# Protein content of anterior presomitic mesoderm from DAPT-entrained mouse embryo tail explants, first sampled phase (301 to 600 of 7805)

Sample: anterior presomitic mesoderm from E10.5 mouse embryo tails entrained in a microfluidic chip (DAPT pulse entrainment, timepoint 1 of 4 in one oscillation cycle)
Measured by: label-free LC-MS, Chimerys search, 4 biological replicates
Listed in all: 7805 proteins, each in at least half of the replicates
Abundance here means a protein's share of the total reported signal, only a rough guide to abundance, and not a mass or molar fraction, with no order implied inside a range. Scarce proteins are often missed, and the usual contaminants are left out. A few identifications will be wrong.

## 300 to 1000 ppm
symbol,protein id,name
Aars1,Q8BGQ7,"Alanine--tRNA ligase, cytoplasmic"
Abce1,P61222,ATP-binding cassette sub-family E member 1
Acin1,Q9JIX8,Apoptotic chromatin condensation inducer in the nucleus
Aco2,Q99KI0,"Aconitate hydratase, mitochondrial"
Acta1,P68134,"Actin, alpha skeletal muscle"
Actr3,Q3TWJ4,Putative uncharacterized protein
Adh5,P28474,Alcohol dehydrogenase class-3
Afdn,Q9QZQ1,Afadin
Ahnak,E9Q616,AHNAK nucleoprotein (desmoyokin)
Akr7a2,Q8CG76,Aflatoxin B1 aldehyde reductase member 2
Aldh18a1,Q3TWN8,Putative uncharacterized protein
Aldh2,P47738,"Aldehyde dehydrogenase, mitochondrial"
Anp32b,Q9EST5,Acidic leucine-rich nuclear phosphoprotein 32 family member B
Anxa2,P07356,Annexin A2
Anxa5,P48036,Annexin A5
Ap2a1,P17426,AP-2 complex subunit alpha-1
Ap2b1,Q5SWR1,AP complex subunit beta
Arcn1,Q5XJY5,Coatomer subunit delta
Asap2,Q7SIG6,"Arf-GAP with SH3 domain, ANK repeat and PH domain-containing protein 2"
Asns,Q61024,Asparagine synthetase [glutamine-hydrolyzing]
Atp1a1,Q8VDN2,Sodium/potassium-transporting ATPase subunit alpha-1
Atp2a2,Q5DTI2,"ATPase, Ca++ transporting, cardiac muscle, slow twitch 2, isoform CRA_b"
Atp5c1,Q8C2Q8,ATP synthase subunit gamma
Atp5pd,Q9DCX2,"ATP synthase peripheral stalk subunit d, mitochondrial"
Banf1,O54962,Barrier-to-autointegration factor
Baz1b,Q9Z277,Tyrosine-protein kinase BAZ1B
Blmh,Q8R016,Bleomycin hydrolase
Bub3,Q9WVA3,Mitotic checkpoint protein BUB3
Bzw1,A0A087WQS2,Basic leucine zipper and W2 domain-containing protein 1
Cacybp,Q9CXW3,Calcyclin-binding protein
Calm3,P0DP28,Calmodulin-3
Calu,Q3TL33,Putative uncharacterized protein
Cand2,Q6ZQ73,Cullin-associated NEDD8-dissociated protein 2
Cap1,P40124,Adenylyl cyclase-associated protein 1
Caprin1,Q60865,Caprin-1
Capzb,Q923G3,"Capping protein (Actin filament) muscle Z-line, beta"
Cat,P24270,Catalase
Cbx5,Q61686,Chromobox protein homolog 5
Ccar2,Q8VDP4,Cell cycle and apoptosis regulator protein 2
Cdc37,Q61081,Hsp90 co-chaperone Cdc37
Cdc5l,Q6A068,Cell division cycle 5-like protein
Cdk1,P11440,Cyclin-dependent kinase 1
Ckap4,Q8BMK4,Cytoskeleton-associated protein 4
Ckap5,K3W4R5,Cytoskeleton-associated protein 5
Clic4,Q9QYB1,Chloride intracellular channel protein 4
Cnbp,P53996,CCHC-type zinc finger nucleic acid binding protein
Cnn3,Q9DAW9,Calponin-3
Copa,Q8CIE6,Coatomer subunit alpha
Copb2,O55029,Coatomer subunit beta'
Cotl1,Q9CQI6,Coactosin-like protein
Crabp2,P22935,Cellular retinoic acid-binding protein 2
Csde1,Q3U1S6,Putative uncharacterized protein
Cse1l,Q9ERK4,Exportin-2
Ctnna1,P26231,Catenin alpha-1
Ctnnb1,Q02248,Catenin beta-1
Ctps1,P70698,CTP synthase 1
Cycs,Q56A15,Cytochrome c
Ddx1,Q91VR5,ATP-dependent RNA helicase DDX1
Ddx46,Q569Z5,Probable ATP-dependent RNA helicase DDX46
Dek,Q7TNV0,Protein DEK
Dld,O08749,"Dihydrolipoyl dehydrogenase, mitochondrial"
Dnaja1,P63037,DnaJ homolog subfamily A member 1
Dnaja2,Q3TFF0,Putative uncharacterized protein
Dnmt1,Q3UHZ3,Putative uncharacterized protein
Dnmt3a,O88508,DNA (cytosine-5)-methyltransferase 3A
Dpp3,Q3UDD5,Dipeptidyl peptidase 3
Dpysl5,Q9EQF6,Dihydropyrimidinase-related protein 5
Dut,Q9CQ43,Deoxyuridine 5'-triphosphate nucleotidohydrolase
Echs1,Q8BH95,"Enoyl-CoA hydratase, mitochondrial"
Eif2s2,Q3ULL5,Eif2s2 protein
Eif3c,Q8R1B4,Eukaryotic translation initiation factor 3 subunit C
Eif3d,O70194,Eukaryotic translation initiation factor 3 subunit D
Eif3e,Q3UIG0,Eukaryotic translation initiation factor 3 subunit E
Eif3f,Q3U8X1,Eukaryotic translation initiation factor 3 subunit F
Eif3h,Q5M9L0,Eukaryotic translation initiation factor 3 subunit H
Eif3i,Q9QZD9,Eukaryotic translation initiation factor 3 subunit I
Eif3l,Q8QZY1,Eukaryotic translation initiation factor 3 subunit L
Eif4a3,Q91VC3,Eukaryotic initiation factor 4A-III
Eif4b,Q3TSY9,Putative uncharacterized protein
Eif4g1,Q6PD42,Eif4g1 protein
Eif5,P59325,Eukaryotic translation initiation factor 5
Eif5a,J3QPS8,Eukaryotic translation initiation factor 5A-1
Elavl1,P70372,ELAV-like protein 1
Elob,P62869,Elongin-B
Elp1,Q7TT37,Elongator complex protein 1
Epb41l3,A7YY80,130kDa Protein 4.1B MEF cell isoform
Etf1,Q3TDF8,Putative uncharacterized protein
Ezr,Q4KML7,Ezrin
Fabp5,Q05816,Fatty acid-binding protein 5
Farsb,Q9WUA2,Phenylalanine--tRNA ligase beta subunit
fau,Q91V99,40S ribosomal protein S30
Fbl,P35550,rRNA 2'-O-methyltransferase fibrillarin
Fbn2,Q61555,Fibrillin-2
Fh,P97807,"Fumarate hydratase, mitochondrial"
Fkbp3,Q62446,Peptidyl-prolyl cis-trans isomerase FKBP3
Ftl1,Q9CPX4,Ferritin
Fubp3,A2AJ72,Far upstream element (FUSE)-binding protein 3
G3bp1,Q571F9,MKIAA4115 protein
Gars1,Q9CZD3,Glycine--tRNA ligase
Gart,Q64737,Trifunctional purine biosynthetic protein adenosine-3
Gcn1,E9PVA8,Stalled ribosome sensor GCN1
Glg1,Q61543,Golgi apparatus protein 1
Gmps,Q3THK7,GMP synthase [glutamine-hydrolyzing]
Gspt1,Q8R050,Eukaryotic peptide chain release factor GTP-binding subunit ERF3A
Gtf2i,Q3UHU8,General transcription factor II-I
H1-0,P10922,Histone H1.0
H1-4,P43274,Histone H1.4
H2ac13,C0HKE6,Histone H2A type 1-I
Hadha,Q8BMS1,"Trifunctional enzyme subunit alpha, mitochondrial"
Hapln1,Q9QUP5,Hyaluronan and proteoglycan link protein 1
Hbb-bs,A8DUK4,Beta-globin
Hcfc1,Q61191,Host cell factor 1
Hdac1,Q58E49,Histone deacetylase
Hdgf,P51859,Hepatoma-derived growth factor
Hdlbp,Q3V1M8,Putative uncharacterized protein
Hk2,O08528,Hexokinase-2
Hmgb3,O54879,High mobility group protein B3
Hnrnpa0,Q9CX86,Heterogeneous nuclear ribonucleoprotein A0
Hnrnpul2,Q00PI9,Heterogeneous nuclear ribonucleoprotein U-like protein 2
Huwe1,A2AFQ0,E3 ubiquitin-protein ligase HUWE1
Iars1,Q8BU30,"Isoleucine--tRNA ligase, cytoplasmic"
Idh1,Q8C338,Isocitrate dehydrogenase
Igf2bp2,Q5SF07,Insulin-like growth factor 2 mRNA-binding protein 2
Ilf3,A0A1L1STE4,Interleukin enhancer-binding factor 3
Immt,Q8CAQ8,MICOS complex subunit Mic60
Kars,Q8R2P8,Lysine--tRNA ligase
Kif5b,Q61768,Kinesin-1 heavy chain
Krt8,P11679,"Keratin, type II cytoskeletal 8"
Ktn1,A0A087WPX0,Kinectin
Lama1,P19137,Laminin subunit alpha-1
Lamb1,B9EKB0,Laminin B1 subunit 1
Lars,Q7TSZ3,Leucyl-tRNA synthetase
Lbr,Q3U9G9,Delta(14)-sterol reductase LBR
Lig1,Q3U4X8,DNA ligase
Lmnb2,A0A0R4J0Q5,Lamin-B2
Lrp1,A0A0R4J0I9,Low density lipoprotein receptor-related protein 1
Luc7l2,Q7TNC4,Putative RNA-binding protein Luc7-like 2
Macroh2a1,Q9QZQ8,Core histone macro-H2A.1
Macroh2a2,Q8CCK0,Core histone macro-H2A.2
Marcksl1,P28667,MARCKS-related protein
Mat2a,Q3THS6,S-adenosylmethionine synthase isoform type-2
Msh2,P43247,DNA mismatch repair protein Msh2
Msh6,P54276,DNA mismatch repair protein Msh6
Mta1,M1VMF6,Metastasis-associated protein MTA1 isoform 9
Myl12a,Q6ZWQ9,"Myosin, light chain 12A, regulatory, non-sarcomeric"
Naa15,G3X8Y3,"N-alpha-acetyltransferase 15, NatA auxiliary subunit"
Naca,P70670,"Nascent polypeptide-associated complex subunit alpha, muscle-specific form"
Nap1l4,Q8C1W9,Putative uncharacterized protein
Ncam1,P13595,Neural cell adhesion molecule 1
Ndufaf5,A2APY7,"Arginine-hydroxylase NDUFAF5, mitochondrial"
Nes,Q6P5H2,Nestin
Nid2,O88322,Nidogen-2
Nop58,Q6DFW4,Nucleolar protein 58
Nsfl1c,Q3UVN5,Putative uncharacterized protein
Nudc,O35685,Nuclear migration protein nudC
Nup93,Q8BJ71,Nuclear pore complex protein Nup93
Oat,Q3TG75,"Ornithine aminotransferase, isoform CRA_b"
Ogdh,Q60597,2-oxoglutarate dehydrogenase complex component E1
Ogt,Q8CGY8,UDP-N-acetylglucosamine--peptide N-acetylglucosaminyltransferase 110 kDa subunit
Otub1,Q7TQI3,Ubiquitin thioesterase OTUB1
Pafah1b1,P63005,Platelet-activating factor acetylhydrolase IB subunit beta
Paics,Q9DCL9,Bifunctional phosphoribosylaminoimidazole carboxylase/phosphoribosylaminoimidazole succinocarboxamide synthetase
Park7,Q99LX0,Parkinson disease protein 7 homolog
Pbrm1,F8VQD1,Protein polybromo-1
Pcbp2,Q61990,Poly(rC)-binding protein 2
Pds5b,F8WHU5,Sister chromatid cohesion protein PDS5 homolog B
Pebp1,Q5EBQ2,"MCG7941, isoform CRA_f"
Pfas,Q5SUR0,Phosphoribosylformylglycinamidine synthase
Pfkl,P12382,"ATP-dependent 6-phosphofructokinase, liver type"
Pgd,Q3UAG2,"6-phosphogluconate dehydrogenase, decarboxylating"
Phgdh,Q61753,D-3-phosphoglycerate dehydrogenase
Plec,Q6S392,Plectin 3
Ppid,Q9CR16,Peptidyl-prolyl cis-trans isomerase D
Ppp1ca,P62137,Serine/threonine-protein phosphatase PP1-alpha catalytic subunit
Ppp2cb,P62715,Serine/threonine-protein phosphatase 2A catalytic subunit beta isoform
Prdx6,Q6GT24,Peroxiredoxin 6
Prep,Q9QUR6,Prolyl endopeptidase
Prkcsh,Q3U518,"Protein kinase C substrate 80K-H, isoform CRA_b"
Prpf19,Q99KP6,Pre-mRNA-processing factor 19
Prpf4,Q059T9,PRP4 pre-mRNA processing factor 4 homolog (Yeast)
Psat1,Q3ULZ3,Phosphoserine aminotransferase
Psma3,Q58EV4,Proteasome subunit alpha type
Psma4,Q9R1P0,Proteasome subunit alpha type-4
Psma5,Q3TUX3,Proteasome subunit alpha type
Psma7,Q3TN31,Proteasome subunit alpha type
Psmb1,O09061,Proteasome subunit beta type-1
Psmb5,O55234,Proteasome subunit beta type-5
Psmb6,Q60692,Proteasome subunit beta type-6
Psmc1,P62192,26S proteasome regulatory subunit 4
Psmc2,P46471,26S proteasome regulatory subunit 7
Psmc3,O88685,26S proteasome regulatory subunit 6A
Psmc4,P54775,26S proteasome regulatory subunit 6B
Psmc5,A0A1S6GWH1,Uncharacterized protein
Psmc6,Q14AQ1,"Proteasome (Prosome, macropain) 26S subunit, ATPase, 6"
Psmd1,Q3TXS7,26S proteasome non-ATPase regulatory subunit 1
Psmd11,Q8BG32,26S proteasome non-ATPase regulatory subunit 11
Psmd12,Q9D8W5,26S proteasome non-ATPase regulatory subunit 12
Psmd13,Q9WVJ2,26S proteasome non-ATPase regulatory subunit 13
Psmd2,Q8VDM4,26S proteasome non-ATPase regulatory subunit 2
Psmd3,P14685,26S proteasome non-ATPase regulatory subunit 3
Psmd6,Q99JI4,26S proteasome non-ATPase regulatory subunit 6
Ptges3,Q3TJG6,Putative uncharacterized protein
Puf60,Q3UEB3,Poly(U)-binding-splicing factor PUF60
Pxdn,B2RX13,Peroxidasin homolog (Drosophila)
Q3UK30,Q3UK30,RNA-binding protein FUS
Qars1,Q8BML9,Glutamine--tRNA ligase
Qtrt2,B8ZXI1,Queuine tRNA-ribosyltransferase accessory subunit 2
Raly,Q3U3F6,"HnRNP-associated with lethal yellow, isoform CRA_f"
Rangap1,P46061,Ran GTPase-activating protein 1
Rars1,Q9D0I9,"Arginine--tRNA ligase, cytoplasmic"
Rbm14,Q8C2Q3,RNA-binding protein 14
Rbm3,Q545K5,"MCG116386, isoform CRA_a"
Rdx,Q3UJJ8,Putative uncharacterized protein
Rem2,E9Q4D5,GTP-binding protein REM 2
Rhoa,Q9QUI0,Transforming protein RhoA
Rpl11,Q9CXW4,Large ribosomal subunit protein uL5
Rpl13a,P19253,Large ribosomal subunit protein uL13
Rpl19,Q5I0T8,Ribosomal protein L19
Rpl21,O09167,Large ribosomal subunit protein eL21
Rpl22,Q4VAG4,Large ribosomal subunit protein eL22
Rpl27a,P14115,Large ribosomal subunit protein uL15
Rpl31,Q5M9K9,"MCG126194, isoform CRA_a"
Rpl36-ps3,A0A140T8K6,60S ribosomal protein L36
Rpl36a,P83882,Large ribosomal subunit protein eL42
Rpl38,Q9JJI8,Large ribosomal subunit protein eL38
Rpn1,Q91YQ5,Dolichyl-diphosphooligosaccharide--protein glycosyltransferase subunit 1
Rps21,Q9CQR2,Small ribosomal subunit protein eS21
Rps24,Q9CQK2,40S ribosomal protein S24
Rps25,Q58EA6,"MCG10725, isoform CRA_a"
Rps26,P62855,Small ribosomal subunit protein eS26
Rps28,P62858,Small ribosomal subunit protein eS28
Rps29,P62274,Small ribosomal subunit protein uS14
Rrbp1,Q99PL5,Ribosome-binding protein 1
Rrm1,P07742,Ribonucleoside-diphosphate reductase large subunit
Rsl1d1,Q3UL54,Putative uncharacterized protein
Rtcb,Q99LF4,RNA-splicing ligase RtcB homolog
Ruvbl1,Q3UJN2,RuvB-like helicase
Ruvbl2,Q3UXP2,RuvB-like helicase
Sae1,Q9R1T2,SUMO-activating enzyme subunit 1
Safb,D3YXK2,Scaffold attachment factor B1
Sars,Q8C483,"Serine--tRNA ligase, cytoplasmic"
Septin11,A0A0J9YUL3,"Septin 11, isoform CRA_b"
Septin2,P42208,Septin-2
Septin9,Q80UG5,Septin-9
Sf3a1,Q8K4Z5,Splicing factor 3A subunit 1
Sf3a3,Q9D554,Splicing factor 3A subunit 3
Sf3b1,G5E866,Splicing factor 3B subunit 1
Sf3b2,Q3UJB0,Splicing factor 3B subunit 2
Smarca4,A0A0R4J170,Transcription activator BRG1
Smc2,Q8CG48,Structural maintenance of chromosomes protein 2
Smc3,Q1HL32,Structural maintenance of chromosomes protein
Smc4,Q8CG47,Structural maintenance of chromosomes protein 4
Smu1,Q3UKJ7,WD40 repeat-containing protein SMU1
Snrnp70,A2RS68,Small nuclear ribonucleoprotein 70 (U1)
Snrpd2,Q14AF6,Small nuclear ribonucleoprotein Sm D2
Snrpd3,P62320,Small nuclear ribonucleoprotein Sm D3
Son,H9KV00,Protein SON
Sptbn1,Q62261,"Spectrin beta chain, non-erythrocytic 1"
Srm,Q543H0,Spermidine synthase
Srrt,Q99MR6,Serrate RNA effector molecule homolog
Srsf4,Q542V3,Putative uncharacterized protein
Srsf7,Q8BL97,Serine/arginine-rich splicing factor 7
Ssrp1,Q08943,FACT complex subunit SSRP1
St13,Q3U8D2,Putative uncharacterized protein
Stmn1,Q545B6,Stathmin
Strap,Q9Z1Z2,Serine-threonine kinase receptor-associated protein
Sumo3,Q9Z172,Small ubiquitin-related modifier 3
Syncrip,Q7TMK9,Heterogeneous nuclear ribonucleoprotein Q
Tagln2,Q9WVA4,Transgelin-2
Taldo1,A0A1B0GR11,Transaldolase
Tcerg1,Q3TH57,"MCG127945, isoform CRA_a"
Thop1,A0A0R4IZY0,Thimet oligopeptidase
Thrap3,Q569Z6,Thyroid hormone receptor-associated protein 3
Tln2,A0A1L1SQ51,Talin-2
Tmpo,Q61033,"Lamina-associated polypeptide 2, isoforms alpha/zeta"
Tnpo1,Q8BFY9,Transportin-1
Top2a,Q01320,DNA topoisomerase 2-alpha
Tpp2,Q3TW28,Putative uncharacterized protein
Tpt1,P63028,Translationally-controlled tumor protein
Tra2b,P62996,Transformer-2 protein homolog beta
Tuba4a,A0A0A0MQA5,Tubulin alpha chain
Txndc5,Q91W90,Thioredoxin domain-containing protein 5
Txnrd1,Q9JMH6,"Thioredoxin reductase 1, cytoplasmic"
Uba2,Q9Z1F9,SUMO-activating enzyme subunit 2
Ube2n,P61089,Ubiquitin-conjugating enzyme E2 N
Uggt1,Q6P5E4,UDP-glucose:glycoprotein glucosyltransferase 1
Umps,P13439,Uridine 5'-monophosphate synthase
Upf1,Q9EPU0,Regulator of nonsense transcripts 1
Uqcrc1,Q3TIC8,Putative uncharacterized protein
Uqcrc2,Q9DB77,"Cytochrome b-c1 complex subunit 2, mitochondrial"
Vcl,Q64727,Vinculin
Vdac2,G3UX26,Voltage-dependent anion-selective channel protein 2
Vdac3-ps1,A0A140T8V3,Uncharacterized protein
Wdhd1,E9QPB3,WD repeat and HMG-box DNA-binding protein 1
Wdr1,Q3TJY2,Putative uncharacterized protein
Xpo1,Q6P5F9,Exportin-1
Ybx1,Q3UBT1,Putative uncharacterized protein
Ywhag,A8IP69,14-3-3 protein gamma subtype
Ywhah,P68510,14-3-3 protein eta

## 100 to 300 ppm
gene,protein id,protein
Pdha1,P35486,"Pyruvate dehydrogenase E1 component subunit alpha, somatic form, mitochondrial"